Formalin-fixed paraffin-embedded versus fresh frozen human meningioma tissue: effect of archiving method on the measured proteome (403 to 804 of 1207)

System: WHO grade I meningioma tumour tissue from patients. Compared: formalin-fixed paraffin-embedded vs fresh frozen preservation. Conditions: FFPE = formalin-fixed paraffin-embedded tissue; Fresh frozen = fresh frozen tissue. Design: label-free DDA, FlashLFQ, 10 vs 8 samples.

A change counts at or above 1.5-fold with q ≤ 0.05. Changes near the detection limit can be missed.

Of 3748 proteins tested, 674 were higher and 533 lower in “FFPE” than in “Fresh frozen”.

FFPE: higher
Cytochrome b-c1 complex subunit 7 (UQCRB): 2.6x, 10/10 agree; Pre-mRNA-splicing factor CWC25 homolog (CWC25): 2.6x, 4/4 agree; 5'(3')-deoxyribonucleotidase, cytosolic type (NT5C): 2.6x, 10/10 agree; Mitochondrial import inner membrane translocase subunit TIM14 (DNAJC19): 2.6x, 10/10 agree; DNA-directed RNA polymerases I, II, and III subunit RPABC3 (POLR2H): 2.6x, 10/10 agree; Glycogenin-1 (GYG1): 2.6x, 10/10 agree; Actin-related protein 2/3 complex subunit 4 (ARPC4): 2.6x, 10/10 agree; Lysosomal alpha-glucosidase (GAA): 2.6x, 10/10 agree; DnaJ homolog subfamily B member 2 (DNAJB2): 2.6x, 9/9 agree; Synaptobrevin-2 (VAMP2): 2.6x, 10/10 agree; Proteasome subunit beta type-3 (PSMB3): 2.6x, 10/10 agree; THO complex subunit 4 (ALYREF): 2.6x, 10/10 agree; Large ribosomal subunit protein uL23 (RPL23A): 2.6x, 10/10 agree; Large ribosomal subunit protein uL29 (RPL35): 2.6x, 10/10 agree; Endothelial protein C receptor (PROCR): 2.5x, 8/8 agree; Acyl-coenzyme A thioesterase MBLAC2 (MBLAC2): 2.5x, 8/8 agree; ATP synthase F(0) complex subunit g, mitochondrial (ATP5MG): 2.5x, 10/10 agree; Protein Hikeshi (HIKESHI): 2.5x, 10/10 agree; ADP-ribosylation factor 4 (ARF4): 2.5x, 10/10 agree; PAX3- and PAX7-binding protein 1 (PAXBP1): 2.5x, 7/7 agree.
ADP-ribosylation factor-like protein 1 (ARL1): 2.5x, 10/10 agree; Astrocytic phosphoprotein PEA-15 (PEA15): 2.5x, 10/10 agree; Dipeptidyl peptidase 2 (DPP7): 2.5x, 9/10 agree; Serine/arginine-rich splicing factor 10 (SRSF10): 2.5x, 10/10 agree; Programmed cell death protein 5 (PDCD5): 2.5x, 10/10 agree; Serine/arginine-rich splicing factor 2 (SRSF2): 2.5x, 10/10 agree; Peptidyl-prolyl cis-trans isomerase A (PPIA): 2.5x, 10/10 agree; L-aminoadipate-semialdehyde dehydrogenase-phosphopantetheinyl transferase (AASDHPPT): 2.5x, 6/6 agree; V-type proton ATPase subunit S1 (ATP6AP1): 2.5x, 9/9 agree; Protein S100-A11 (S100A11): 2.5x, 10/10 agree; Dolichyl-diphosphooligosaccharide--protein glycosyltransferase subunit DAD1 (DAD1): 2.5x, 10/10 agree; Vimentin (VIM): 2.4x, 10/10 agree; Protein S100-A10 (S100A10): 2.4x, 10/10 agree; Guanosine-3',5'-bis(diphosphate) 3'-pyrophosphohydrolase MESH1 (HDDC3): 2.4x, 8/8 agree; Clathrin light chain (CLTA): 2.4x, 10/10 agree; Signal recognition particle 9 kDa protein (SRP9): 2.4x, 10/10 agree; Actin-related protein 2/3 complex subunit 5-like protein (ARPC5L): 2.4x, 10/10 agree; Cleavage and polyadenylation specificity factor subunit 5 (NUDT21): 2.4x, 10/10 agree; COMM domain-containing protein 5 (COMMD5): 2.4x, 8/8 agree; HLA class II histocompatibility antigen, DR alpha chain (HLA-DRA): 2.4x, 8/10 agree.
Nuclear transport factor 2 (NUTF2): 2.4x, 10/10 agree; Small ribosomal subunit protein uS14m (MRPS14): 2.4x, 5/5 agree; Histone H2B type 3-B (H2BC26): 2.4x, 10/10 agree; Transcription initiation factor IIA subunit 1 (GTF2A1): 2.4x, 5/5 agree; Adenine phosphoribosyltransferase (APRT): 2.4x, 10/10 agree; SUZ RNA-binding domain-containing (SZRD1): 2.4x, 9/9 agree; NADH dehydrogenase [ubiquinone] 1 alpha subcomplex subunit 2 (NDUFA2): 2.4x, 10/10 agree; Sorcin (SRI): 2.4x, 10/10 agree; Alpha-N-acetylglucosaminidase (NAGLU): 2.4x, 9/9 agree; Cytochrome b-c1 complex subunit 9 (UQCR10): 2.4x, 9/9 agree; 60S ribosomal protein L13a (RPL13A): 2.4x, 10/10 agree; Nucleoside diphosphate kinase 3 (NME3): 2.4x, 10/10 agree; Mapk-regulated corepressor-interacting protein 1 (MCRIP1): 2.4x, 10/10 agree; Phosphomevalonate kinase (PMVK): 2.4x, 10/10 agree; U1 small nuclear ribonucleoprotein A (SNRPA): 2.4x, 10/10 agree; Matrix-remodeling-associated protein 7 (MXRA7): 2.4x, 10/10 agree; WAS/WASL-interacting protein family member 1 (WIPF1): 2.4x, 10/10 agree; Large ribosomal subunit protein mL49 (MRPL49): 2.3x, 10/10 agree; Large ribosomal subunit protein eL15 (RPL15): 2.3x, 10/10 agree; Trafficking protein particle complex subunit (TRAPPC4): 2.3x, 9/9 agree.
Heat shock protein beta-1 (HSPB1): 2.3x, 10/10 agree; DNA-directed RNA polymerase II subunit RPB11-a (POLR2J): 2.3x, 8/8 agree; Putative peptidyl-tRNA hydrolase PTRHD1 (PTRHD1): 2.3x, 9/9 agree; Small ribosomal subunit protein eS25 (RPS25): 2.3x, 10/10 agree; NADH dehydrogenase [ubiquinone] 1 beta subcomplex subunit 4 (NDUFB4): 2.3x, 10/10 agree; Ragulator complex protein LAMTOR2 (LAMTOR2): 2.3x, 10/10 agree; N-terminal Xaa-Pro-Lys N-methyltransferase 1 (NTMT1): 2.3x, 2/2 agree; Prefoldin subunit 2 (PFDN2): 2.3x, 10/10 agree; Allograft inflammatory factor 1 (AIF1): 2.3x, 10/10 agree; Cilia- and flagella-associated protein 20 (CFAP20): 2.3x, 10/10 agree; Lysosome-associated membrane glycoprotein 1 (LAMP1): 2.3x, 10/10 agree; Migration and invasion enhancer 1 (MIEN1): 2.3x, 10/10 agree; BolA-like protein 2 (BOLA2): 2.3x, 10/10 agree; Translation machinery-associated protein 7 (TMA7): 2.3x, 9/9 agree; Prohibitin 1 (PHB1): 2.3x, 10/10 agree; Selenoprotein M (SELENOM): 2.3x, 7/7 agree; GTPase NRas (NRAS): 2.3x, 10/10 agree; HCLS1-associated protein X-1 (HAX1): 2.3x, 9/9 agree; Charged multivesicular body protein 2a (CHMP2A): 2.3x, 10/10 agree; Large ribosomal subunit protein eL21 (RPL21): 2.3x, 10/10 agree.
Serine/arginine-rich splicing factor 9 (SRSF9): 2.3x, 10/10 agree; Cellular retinoic acid-binding protein 2 (CRABP2): 2.3x, 10/10 agree; Heat shock 70 kDa protein 1-like (HSPA1L): 2.3x, 10/10 agree; Tubulin beta chain (TUBB): 2.3x, 10/10 agree; NADH dehydrogenase [ubiquinone] 1 beta subcomplex subunit 6 (NDUFB6): 2.3x, 2/2 agree; Calpain small subunit 1 (CAPNS1): 2.3x, 10/10 agree; Single-stranded DNA-binding protein, mitochondrial (SSBP1): 2.3x, 10/10 agree; RWD domain-containing protein 4 (RWDD4): 2.3x, 7/7 agree; Apoptosis-associated speck-like protein containing a CARD (PYCARD): 2.3x, 10/10 agree; Cardiotrophin-1 (CTF1): 2.3x, 5/5 agree; Partner of Y14 and mago (PYM1): 2.3x, 10/10 agree; Parathymosin (PTMS): 2.2x, 10/10 agree; 40S ribosomal protein S15 (RPS15): 2.2x, 10/10 agree; ADP-ribosylation factor-like protein 2 (ARL2): 2.2x, 10/10 agree; Selenoprotein H (SELENOH): 2.2x, 10/10 agree; 14-3-3 protein epsilon (YWHAE): 2.2x, 10/10 agree; Tetratricopeptide repeat protein 9C (TTC9C): 2.2x, 10/10 agree; Tenascin (TNC): 2.2x, 5/5 agree; ADP-ribosylation factor 3 (ARF3): 2.2x, 10/10 agree; Proteasome subunit alpha type (PSMA2): 2.2x, 10/10 agree.
Pyruvate kinase PKM (PKM): 2.2x, 10/10 agree; Eukaryotic translation initiation factor 4H (EIF4H): 2.2x, 10/10 agree; Trafficking protein particle complex subunit 2 (TRAPPC2): 2.2x, 6/6 agree; SAA2-SAA4 readthrough (SAA2-SAA4): 2.2x, 10/10 agree; Selenoprotein F (A0A087X1G7): 2.2x, 7/7 agree; Protein PAXX (PAXX): 2.2x, 10/10 agree; Syntaxin-6 (STX6): 2.2x, 9/9 agree; Alpha-ketoglutarate dehydrogenase component 4 (KGD4): 2.2x, 10/10 agree; AP complex subunit sigma (AP2S1): 2.2x, 10/10 agree; Complex I-23kD (NDUFS8): 2.2x, 9/9 agree; Ragulator complex protein LAMTOR4 (LAMTOR4): 2.2x, 9/10 agree; Adenosine 5'-monophosphoramidase HINT1 (HINT1): 2.2x, 10/10 agree; Small ribosomal subunit protein eS4, X isoform (RPS4X): 2.2x, 10/10 agree; Proteasome subunit beta type-8 (PSMB8): 2.2x, 10/10 agree; Small integral membrane protein 20 (SMIM20): 2.2x, 10/10 agree; Component 3 of promoter of RISC (TSN): 2.2x, 10/10 agree; TSC22 domain family protein 4 (TSC22D4): 2.2x, 10/10 agree; Guanine nucleotide exchange factor MSS4 (RABIF): 2.2x, 10/10 agree; Cystatin-B (CSTB): 2.2x, 9/10 agree; 3-hydroxyanthranilate 3,4-dioxygenase (HAAO): 2.2x, 9/9 agree.
Large ribosomal subunit protein eL24 (RPL24): 2.2x, 10/10 agree; Large ribosomal subunit protein uL6 (RPL9): 2.2x, 10/10 agree; Glutaredoxin-1 (GLRX): 2.2x, 9/10 agree; Thioredoxin domain-containing protein 17 (TXNDC17): 2.2x, 10/10 agree; Large ribosomal subunit protein uL30 (RPL7): 2.1x, 10/10 agree; Cancer-related nucleoside-triphosphatase (NTPCR): 2.1x, 10/10 agree; NEDD8-conjugating enzyme UBE2F (UBE2F): 2.1x, 2/2 agree; Neutral alpha-glucosidase AB (GANAB): 2.1x, 10/10 agree; Transmembrane protein 230 (TMEM230): 2.1x, 9/9 agree; Small ribosomal subunit protein mS26 (MRPS26): 2.1x, 8/8 agree; Exosome complex component RRP42 (EXOSC7): 2.1x, 7/7 agree; Fibroblast growth factor (FGF2): 2.1x, 8/8 agree; Eukaryotic translation initiation factor 3 subunit F (EIF3F): 2.1x, 10/10 agree; Galectin-3-binding protein (LGALS3BP): 2.1x, 9/10 agree; Ragulator complex protein LAMTOR3 (LAMTOR3): 2.1x, 10/10 agree; Large ribosomal subunit protein uL14m (MRPL14): 2.1x, 8/8 agree; PITH domain-containing protein 1 (PITHD1): 2.1x, 8/8 agree; Glycerophosphocholine cholinephosphodiesterase ENPP6 (ENPP6): 2.1x, 10/10 agree; Dynein light chain roadblock-type 1 (DYNLRB1): 2.1x, 10/10 agree; UPF0696 protein C11orf68 (C11orf68): 2.1x, 10/10 agree.
Immunoglobulin J chain (JCHAIN): 2.1x, 8/8 agree; Peptidyl-prolyl cis-trans isomerase H (PPIH): 2.1x, 10/10 agree; Large ribosomal subunit protein eL28 (RPL28): 2.1x, 10/10 agree; Elongin-C (ELOC): 2.1x, 10/10 agree; Large ribosomal subunit protein mL41 (MRPL41): 2.1x, 9/9 agree; Protein mago nashi homolog (MAGOH): 2.1x, 10/10 agree; Protein FAM107B (FAM107B): 2.1x, 5/5 agree; O-phosphoserine phosphohydrolase (PSPH): 2.1x, 8/8 agree; Histone H2A.Z (H2AZ1): 2.1x, 10/10 agree; Galactose mutarotase (GALM): 2.1x, 9/10 agree; Small EDRK-rich factor 2 (SERF2): 2.1x, 9/9 agree; Caveolae-associated protein 3 (CAVIN3): 2.1x, 9/10 agree; Ragulator complex protein LAMTOR1 (LAMTOR1): 2.1x, 10/10 agree; Lysosome-associated membrane glycoprotein 2 (LAMP2): 2.1x, 9/9 agree; Cytochrome b5 (CYB5A): 2.1x, 8/10 agree; Cytochrome c oxidase subunit 2 (MT-CO2): 2.1x, 10/10 agree; Signal transducer and activator of transcription (STAT5A): 2.1x, 6/7 agree; Myosin regulatory light chain 12A (MYL12A): 2.1x, 10/10 agree; NHL repeat-containing protein 3 (NHLRC3): 2x, 5/5 agree; Small nuclear ribonucleoprotein Sm D2 (SNRPD2): 2x, 10/10 agree.
Pre-rRNA-processing protein TSR2 homolog (TSR2): 2x, 3/3 agree; Peripheral-type benzodiazepine receptor (TSPO): 2x, 8/8 agree; Small ribosomal subunit protein eS8 (RPS8): 2x, 10/10 agree; Tudor-interacting repair regulator protein (NUDT16L1): 2x, 8/8 agree; High mobility group protein HMG-I/HMG-Y (HMGA1): 2x, 9/10 agree; Histone H3.3 (H3-3A): 2x, 10/10 agree; D-aminoacyl-tRNA deacylase 1 (DTD1): 2x, 10/10 agree; ORM1-like protein 3 (ORMDL3): 2x, 10/10 agree; Membrane-associated progesterone receptor component 1 (PGRMC1): 2x, 9/10 agree; Toll-like receptor 3 (TLR3): 2x, 2/2 agree; ATP synthase membrane subunit f (ATP5MF-PTCD1): 2x, 8/8 agree; COMM domain-containing protein 10 (COMMD10): 2x, 8/8 agree; Large ribosomal subunit protein eL14 (RPL14): 2x, 10/10 agree; Prefoldin subunit 5 (PFDN5): 2x, 9/9 agree; U1 small nuclear ribonucleoprotein C (SNRPC): 2x, 9/9 agree; UAP56-interacting factor (FYTTD1): 2x, 10/10 agree; Vesicle-associated membrane protein 8 (VAMP8): 2x, 9/9 agree; 40-kDa huntingtin-associated protein (F8A1): 2x, 8/8 agree; Small ribosomal subunit protein RACK1 (RACK1): 2x, 10/10 agree; Mammalian ependymin-related protein 1 (EPDR1): 2x, 5/5 agree.
Polyadenylate-binding protein 2 (PABPN1): 2x, 10/10 agree; 60S ribosomal protein L18a (RPL18A): 2x, 10/10 agree; Nucleoporin NUP35 (NUP35): 2x, 10/10 agree; Ral guanine nucleotide dissociation stimulator-like 2 (RGL2): 2x, 9/9 agree; Phosphatidylethanolamine-binding protein 1 (PEBP1): 2x, 10/10 agree; Large ribosomal subunit protein uL18m (MRPL18): 2x, 9/9 agree; Large ribosomal subunit protein uL11 (RPL12): 2x, 10/10 agree; c-Myc-binding protein (A0A087WV05): 2x, 8/8 agree; Enoyl-CoA delta isomerase 1, mitochondrial (ECI1): 2x, 10/10 agree; Ribosome maturation protein SBDS (SBDS): 2x, 10/10 agree; Mitochondrial import receptor subunit TOM22 homolog (TOMM22): 2x, 10/10 agree; Ribosomal protein eL42-like (RPL36AL): 2x, 10/10 agree; Ras-related GTP-binding protein A (RRAGA): 2x, 9/9 agree; Protein THEM6 (THEM6): 2x, 4/4 agree; Serine/arginine-rich splicing factor 3 (SRSF3): 2x, 10/10 agree; Protein Dr1 (DR1): 1.9x, 8/8 agree; TBC1 domain family member 10B (TBC1D10B): 1.9x, 7/7 agree; Sorting nexin-3 (SNX3): 1.9x, 10/10 agree; Calcium-regulated heat-stable protein 1 (CARHSP1): 1.9x, 9/10 agree; Exosome complex component RRP41 (EXOSC4): 1.9x, 9/9 agree.
Grancalcin (GCA): 1.9x, 9/9 agree.

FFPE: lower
Translocation protein SEC62 (SEC62): 2x, 2/2 agree; Coatomer subunit beta (COPB1): 2x, 10/10 agree; Calcium homeostasis modulator protein 5 (CALHM5): 2x, 5/5 agree; Non-selective voltage-gated ion channel VDAC3 (VDAC3): 2x, 8/9 agree; Protein NipSnap homolog 1 (NIPSNAP1): 2x, 10/10 agree; COP9 signalosome complex subunit 3 (COPS3): 2x, 7/7 agree; Protein disulfide-isomerase TMX3 (TMX3): 2x, 5/5 agree; Septin-7 (SEPTIN7): 2x, 10/10 agree.
Liprin-beta-1 (PPFIBP1): 2x, 6/6 agree; Glutaminase kidney isoform, mitochondrial (GLS): 2x, 3/3 agree; Sulfide:quinone oxidoreductase, mitochondrial (SQOR): 2x, 10/10 agree; Actin-like protein 6A (ACTL6A): 2x, 8/8 agree; Very-long-chain enoyl-CoA reductase (TECR): 2x, 9/9 agree; Translocating chain-associated membrane protein 1 (TRAM1): 2x, 8/8 agree; Coatomer subunit alpha (COPA): 2x, 10/10 agree; Prelamin-A/C (LMNA): 2x, 8/10 agree.
Myosin-10 (MYH10): 2x, 10/10 agree; Tensin-3 (TNS3): 2x, 10/10 agree; Succinate--CoA ligase (SUCLA2): 2x, 8/8 agree; Transportin-2 (TNPO2): 2x, 5/5 agree; Guanine nucleotide-binding protein G(i) subunit alpha-2 (GNAI2): 2x, 10/10 agree; Nuclear pore complex protein Nup153 (NUP153): 2x, 3/3 agree; Serine incorporator 1 (SERINC1): 2x, 4/4 agree; Programmed cell death 6-interacting protein (PDCD6IP): 2x, 10/10 agree.
Calumenin (CALU): 2x, 10/10 agree; Nck-associated protein 1 (NCKAP1): 2x, 6/6 agree; Microsomal signal peptidase 12 kDa subunit (SPCS1): 2x, 6/6 agree; Radixin (RDX): 2x, 10/10 agree; Fermitin family homolog 2 (FERMT2): 2x, 9/9 agree; Nidogen-2 (NID2): 2x, 9/9 agree; ADP/ATP translocase 1 (SLC25A4): 1.9x, 10/10 agree; Cytochrome c1, heme protein, mitochondrial (CYC1): 1.9x, 10/10 agree.
Probable ATP-dependent RNA helicase DDX23 (DDX23): 1.9x, 4/4 agree; PAT complex subunit CCDC47 (CCDC47): 1.9x, 9/9 agree; Peptidyl-prolyl cis-trans isomerase FKBP8 (FKBP8): 1.9x, 5/5 agree; Dolichyl-diphosphooligosaccharide--protein glycosyltransferase subunit 1 (RPN1): 1.9x, 10/10 agree; Ribosome-binding protein 1 (RRBP1): 1.9x, 9/10 agree; Ras-related C3 botulinum toxin substrate 1 (RAC1): 1.9x, 10/10 agree; Neuroblast differentiation-associated protein AHNAK (AHNAK): 1.9x, 9/10 agree; Kinesin light chain (KLC1): 1.9x, 10/10 agree.
C-Jun-amino-terminal kinase-interacting protein 4 (SPAG9): 1.9x, 9/10 agree; Cytochrome c oxidase subunit 4 isoform 1, mitochondrial (COX4I1): 1.9x, 10/10 agree; Enoyl-CoA hydratase, mitochondrial (ECHS1): 1.9x, 9/9 agree; Calcyclin-binding protein (CACYBP): 1.9x, 8/8 agree; Lysophospholipid acyltransferase 5 (LPCAT3): 1.9x, 8/8 agree; Claudin-11 (CLDN11): 1.9x, 7/8 agree; Elongation factor 1-beta (EEF1B2): 1.9x, 10/10 agree; Heat shock protein 75 kDa, mitochondrial (TRAP1): 1.9x, 10/10 agree.
Calcium/calmodulin-dependent protein kinase type 1 (CAMK1): 1.9x, 8/8 agree; Protein transport protein Sec61 subunit alpha isoform 1 (SEC61A1): 1.9x, 7/7 agree; Glucosamine-6-phosphate deaminase 1 (GNPDA1): 1.9x, 10/10 agree; Isocitrate dehydrogenase (IDH3B): 1.9x, 8/8 agree; Histone-binding protein RBBP4 (RBBP4): 1.9x, 10/10 agree; Protein PML (PML): 1.9x, 10/10 agree; Hydroxymethylglutaryl-CoA lyase, mitochondrial (HMGCL): 1.9x, 6/6 agree; Catenin alpha-2 (CTNNA2): 1.9x, 10/10 agree.
Plasminogen (PLG): 1.9x, 8/9 agree; Mannose-6-phosphate isomerase (MPI): 1.9x, 10/10 agree; Coatomer subunit delta (ARCN1): 1.9x, 10/10 agree; Signal recognition particle subunit SRP54 (SRP54): 1.9x, 8/8 agree; Dihydrolipoyllysine-residue acetyltransferase component of pyruvate dehydrogenase complex, mitochondrial (DLAT): 1.9x, 8/8 agree; Mitochondrial inner membrane m-AAA protease component AFG3L2 (AFG3L2): 1.9x, 8/9 agree; 2-oxoglutarate dehydrogenase complex component E1 (OGDH): 1.9x, 9/9 agree; Kininogen-1 (KNG1): 1.9x, 10/10 agree.
Bcl-2-associated transcription factor 1 (BCLAF1): 1.9x, 4/4 agree; Laminin subunit alpha-4 (LAMA4): 1.9x, 8/8 agree; Apoptosis-inducing factor 1, mitochondrial (AIFM1): 1.9x, 10/10 agree; Polyadenylate-binding protein-interacting protein 1 (PAIP1): 1.9x, 8/8 agree; Signal recognition particle receptor subunit alpha (SRPRA): 1.9x, 2/2 agree; Plakophilin-2 (PKP2): 1.9x, 8/8 agree; Immunoglobulin heavy constant alpha 1 (IGHA1): 1.9x, 9/10 agree; Regulator of microtubule dynamics protein 1 (RMDN1): 1.9x, 5/5 agree.
Rae1 protein homolog (RAE1): 1.9x, 8/8 agree; Heterogeneous nuclear ribonucleoprotein L (HNRNPL): 1.9x, 10/10 agree; Protein arginine N-methyltransferase 1 (PRMT1): 1.9x, 10/10 agree; ATP-dependent RNA helicase DHX15 (DHX15): 1.9x, 10/10 agree; Phosphatidylinositol 5-phosphate 4-kinase type-2 beta (PIP4K2B): 1.9x, 8/8 agree; GRAM domain-containing protein 2B (GRAMD2B): 1.9x, 2/2 agree; Transportin-1 (TNPO1): 1.9x, 10/10 agree; Splicing factor 3B subunit 2 (SF3B2): 1.9x, 10/10 agree.
ATP-dependent RNA helicase DDX42 (DDX42): 1.9x, 6/6 agree; Transcription intermediary factor 1-beta (TRIM28): 1.8x, 10/10 agree; Methylmalonate-semialdehyde/malonate-semialdehyde dehydrogenase [acylating], mitochondrial (ALDH6A1): 1.8x, 10/10 agree; Phosphatidylinositol-3-phosphatase SAC1 (SACM1L): 1.8x, 10/10 agree; Ankycorbin (RAI14): 1.8x, 2/2 agree; Filamin-B (FLNB): 1.8x, 9/10 agree; PDZ and LIM domain protein 5 (PDLIM5): 1.8x, 10/10 agree; ATP synthase peripheral stalk subunit b, mitochondrial (ATP5PB): 1.8x, 10/10 agree.
Solute carrier family 25 member 3 (SLC25A3): 1.8x, 10/10 agree; Sorting nexin-18 (SNX18): 1.8x, 5/5 agree; Septin 10, isoform CRA_c (SEPTIN10): 1.8x, 8/8 agree; Desmoglein-2 (DSG2): 1.8x, 8/8 agree; Carbonic anhydrase 2 (CA2): 1.8x, 10/10 agree; Tyrosine-protein phosphatase non-receptor type 13 (PTPN13): 1.8x, 3/3 agree; UTP--glucose-1-phosphate uridylyltransferase (UGP2): 1.8x, 10/10 agree; Aldehyde dehydrogenase X, mitochondrial (ALDH1B1): 1.8x, 8/9 agree.
Scaffold protein ILK (ILK): 1.8x, 8/8 agree; Double-strand-break repair protein rad21 homolog (RAD21): 1.8x, 5/5 agree; D-glutamate cyclase, mitochondrial (DGLUCY): 1.8x, 8/8 agree; Calponin-3 (CNN3): 1.8x, 9/10 agree; Transcription elongation factor A protein-like 3 (TCEAL3): 1.8x, 9/10 agree; Peroxidasin homolog (PXDN): 1.8x, 3/3 agree; Ubiquitin carboxyl-terminal hydrolase 7 (USP7): 1.8x, 2/2 agree; Dihydrolipoyl dehydrogenase, mitochondrial (DLD): 1.8x, 10/10 agree.
Laminin subunit beta-2 (LAMB2): 1.8x, 10/10 agree; Endoplasmic reticulum chaperone BiP (HSPA5): 1.8x, 10/10 agree; Myristoylated alanine-rich C-kinase substrate (MARCKS): 1.8x, 10/10 agree; 3-ketoacyl-CoA thiolase, peroxisomal (ACAA1): 1.8x, 9/9 agree; COP9 signalosome complex subunit 2 (COPS2): 1.8x, 10/10 agree; Pyruvate carboxylase, mitochondrial (PC): 1.8x, 9/9 agree; Engulfment and cell motility protein 1 (ELMO1): 1.8x, 2/2 agree; Reticulocalbin-2 (RCN2): 1.8x, 10/10 agree.
Spliceosome associated factor 3, U4/U6 recycling protein (SART3): 1.8x, 9/9 agree; Complement component C9 (C9): 1.8x, 9/10 agree; Cysteine and glycine-rich protein 1 (CSRP1): 1.8x, 10/10 agree; Copine-8 (CPNE8): 1.8x, 9/10 agree; Replication protein A 70 kDa DNA-binding subunit (RPA1): 1.8x, 10/10 agree; Apoptosis inhibitor 5 (API5): 1.8x, 9/9 agree; Vesicle-fusing ATPase (NSF): 1.8x, 10/10 agree; Pitrilysin metalloproteinase 1 (PITRM1): 1.8x, 6/6 agree.
NADH-ubiquinone oxidoreductase 75 kDa subunit, mitochondrial (NDUFS1): 1.8x, 10/10 agree; Trifunctional enzyme subunit beta, mitochondrial (HADHB): 1.8x, 10/10 agree; Coatomer subunit beta' (COPB2): 1.8x, 10/10 agree; Growth hormone-inducible transmembrane protein (GHITM): 1.8x, 6/6 agree; Protein SGT1 homolog (SUGT1): 1.8x, 10/10 agree; Ceramide synthase 2 (CERS2): 1.8x, 7/9 agree; Platelet-activating factor acetylhydrolase IB subunit alpha (PAFAH1B1): 1.8x, 10/10 agree; Rho-associated protein kinase 2 (ROCK2): 1.8x, 8/9 agree.
E3 ubiquitin-protein ligase TRIM32 (TRIM32): 1.8x, 8/8 agree; Serine/threonine-protein kinase Nek7 (NEK7): 1.8x, 8/8 agree; Protein O-glucosyltransferase 3 (POGLUT3): 1.8x, 9/9 agree; Transducin beta-like protein 2 (TBL2): 1.8x, 9/9 agree; Egl nine homolog 1 (EGLN1): 1.8x, 3/3 agree; Serine/threonine-protein kinase MRCK beta (CDC42BPB): 1.8x, 7/7 agree; Serine/threonine-protein kinase PAK 2 (PAK2): 1.8x, 9/9 agree; Nidogen-1 (NID1): 1.8x, 10/10 agree.
Apolipoprotein B-100 (APOB): 1.8x, 6/6 agree; Very-long-chain 3-oxoacyl-CoA reductase (HSD17B12): 1.8x, 9/9 agree; Calcium/calmodulin-dependent protein kinase type II subunit delta (CAMK2D): 1.8x, 10/10 agree; Stalled ribosome sensor GCN1 (GCN1): 1.8x, 7/9 agree; Immunoglobulin heavy variable 4-28 (IGHV4-28): 1.7x, 5/5 agree; Antithrombin-III (SERPINC1): 1.7x, 10/10 agree; Succinate dehydrogenase [ubiquinone] iron-sulfur subunit, mitochondrial (SDHB): 1.7x, 9/9 agree; Sorbin and SH3 domain-containing protein 1 (SORBS1): 1.7x, 7/7 agree.
2',3'-cyclic-nucleotide 3'-phosphodiesterase (CNP): 1.7x, 9/9 agree; Nuclear pore complex protein Nup93 (NUP93): 1.7x, 8/8 agree; Protein phosphatase 1G (PPM1G): 1.7x, 2/2 agree; Dolichyl-diphosphooligosaccharide--protein glycosyltransferase subunit STT3A (STT3A): 1.7x, 10/10 agree; Sorting nexin-9 (SNX9): 1.7x, 10/10 agree; Prolyl 4-hydroxylase subunit alpha-1 (P4HA1): 1.7x, 9/9 agree; eIF5-mimic protein 2 (BZW1): 1.7x, 8/9 agree; Transmembrane protein 214 (TMEM214): 1.7x, 3/3 agree.
UDP-glucose:glycoprotein glucosyltransferase 1 (UGGT1): 1.7x, 9/10 agree; Obg-like ATPase 1 (OLA1): 1.7x, 10/10 agree; Splicing factor 3A subunit 1 (SF3A1): 1.7x, 10/10 agree; Cell division cycle 5-like protein (CDC5L): 1.7x, 5/5 agree; Interferon-induced, double-stranded RNA-activated protein kinase (EIF2AK2): 1.7x, 9/9 agree; Alpha-ketoglutarate-dependent dioxygenase FTO (FTO): 1.7x, 3/3 agree; MICOS complex subunit MIC26 (APOO): 1.7x, 6/7 agree; Acyl-coenzyme A thioesterase 9, mitochondrial (ACOT9): 1.7x, 9/10 agree.
Golgi resident protein GCP60 (ACBD3): 1.7x, 10/10 agree; STE20-like serine/threonine-protein kinase (SLK): 1.7x, 4/4 agree; Complement C4-B (C4B): 1.7x, 9/10 agree; RNA-binding protein 39 (RBM39): 1.7x, 10/10 agree; Band 4.1-like protein 3 (EPB41L3): 1.7x, 10/10 agree; S-formylglutathione hydrolase (ESD): 1.7x, 10/10 agree; VPS35 endosomal protein-sorting factor-like (VPS35L): 1.7x, 8/8 agree; Protein O-GlcNAcase (OGA): 1.7x, 8/8 agree.
Aldehyde dehydrogenase, mitochondrial (ALDH2): 1.7x, 9/10 agree; Isocitrate dehydrogenase [NAD] subunit alpha, mitochondrial (IDH3A): 1.7x, 9/10 agree; SUMO-activating enzyme subunit 2 (UBA2): 1.7x, 10/10 agree; Vinculin (VCL): 1.7x, 10/10 agree; Phospholipase A-2-activating protein (PLAA): 1.7x, 7/7 agree; Ras GTPase-activating-like protein IQGAP1 (IQGAP1): 1.7x, 9/10 agree; Coatomer subunit gamma-1 (COPG1): 1.7x, 10/10 agree; NIF3-like protein 1 (NIF3L1): 1.7x, 3/3 agree.
Sterol carrier protein 2 (SCP2): 1.7x, 10/10 agree; Ran GTPase-activating protein 1 (RANGAP1): 1.7x, 6/6 agree; Superoxide dismutase [Mn], mitochondrial (SOD2): 1.7x, 10/10 agree; Fibronectin (FN1): 1.7x, 10/10 agree; E3 SUMO-protein ligase RanBP2 (RANBP2): 1.7x, 2/2 agree; Very-long-chain (3R)-3-hydroxyacyl-CoA dehydratase 3 (HACD3): 1.7x, 10/10 agree; Leukocyte surface antigen CD47 (CD47): 1.7x, 10/10 agree; Switch-associated protein 70 (SWAP70): 1.7x, 7/7 agree.
Signal recognition particle subunit SRP72 (SRP72): 1.7x, 6/6 agree; Signal transducing adapter molecule 2 (STAM2): 1.7x, 9/9 agree; Heterogeneous nuclear ribonucleoprotein R (HNRNPR): 1.7x, 10/10 agree; Endoribonuclease LACTB2 (LACTB2): 1.7x, 7/7 agree; Serine/threonine-protein phosphatase 2A 65 kDa regulatory subunit A alpha isoform (PPP2R1A): 1.7x, 9/10 agree; Prolyl endopeptidase (PREP): 1.7x, 8/8 agree; Atlastin-3 (ATL3): 1.7x, 10/10 agree; C4b-binding protein alpha chain (C4BPA): 1.7x, 6/6 agree.
Coiled-coil domain-containing protein 93 (CCDC93): 1.7x, 6/6 agree; Protein FAM98A (FAM98A): 1.7x, 6/6 agree; 55 kDa erythrocyte membrane protein (MPP1): 1.7x, 7/8 agree; Thioredoxin domain-containing protein 5 (TXNDC5): 1.7x, 10/10 agree; Farnesyl pyrophosphate synthase (FDPS): 1.7x, 9/9 agree; KN motif and ankyrin repeat domain-containing protein 2 (KANK2): 1.7x, 10/10 agree; Cytoplasmic FMR1-interacting protein 1 (CYFIP1): 1.7x, 8/9 agree; Fumarate hydratase, mitochondrial (FH): 1.7x, 10/10 agree.
Nesprin-1 (SYNE1): 1.7x, 3/3 agree.